Uncharacterized protein (PA14_27720) in Pseudomonas aeruginosa [A0A0H2ZBF2]

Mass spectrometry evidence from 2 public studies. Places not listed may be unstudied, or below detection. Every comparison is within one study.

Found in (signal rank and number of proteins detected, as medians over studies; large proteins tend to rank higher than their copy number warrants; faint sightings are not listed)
  cultured cells | rank 1800 of 4400 (1 study)

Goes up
  10 h vs 1 h of growth — Pseudomonas aeruginosa PA14 liquid cultures — 1.6x (n=4)

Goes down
  nutrient-replete growth vs 48 h nitrogen starvation — Pseudomonas aeruginosa UCBPP-PA14 cells in MOPS minimal medium — 11x (n=4)
  3 h vs 1 h of growth — Pseudomonas aeruginosa PA14 liquid cultures — 7.1x (n=4)